N-Acetyl-beta-D-glucosaminylamine

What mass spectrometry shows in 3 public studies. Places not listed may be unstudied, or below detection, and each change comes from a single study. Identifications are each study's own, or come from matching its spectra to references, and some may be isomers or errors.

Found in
liver (Mus musculus) | 1 study
hypothalamus neurons (Mus musculus) | 1 study
splenic Tfh cells (Mus musculus) | 1 study